Rattus norvegicus Lynx1 (Ly-6/neurotoxin-like protein 1) [D4A6F2]

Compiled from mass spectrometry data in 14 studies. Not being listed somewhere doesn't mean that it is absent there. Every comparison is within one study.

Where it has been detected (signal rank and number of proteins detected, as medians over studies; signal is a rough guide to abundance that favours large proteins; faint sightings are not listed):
• brain	#1500 of 6100 (2 studies, 1100 to 2000)
• hippocampus	#1700 of 5200 (6 studies, 600 to 4000)
• nucleus accumbens	#2400 of 5900 (2 studies, 1700 to 3100)
• frontal cortex	#2700 of 6700 (1 study)
• cerebral cortex	#2100 of 3900 (1 study)
• trigeminal ganglion	#2500 of 4800 (1 study)
• medial amygdala	#2500 of 4500 (1 study)
• neocortex	#2300 of 3300 (1 study)

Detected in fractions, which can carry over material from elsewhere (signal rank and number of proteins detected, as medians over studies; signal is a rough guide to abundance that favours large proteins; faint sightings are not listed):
• brain, synaptic vesicles	#380 of 3200 (1 study)

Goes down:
• NHE6 knockout vs wild type, in hippocampus of 8.5-month-old male rats: 1.3x (n=7)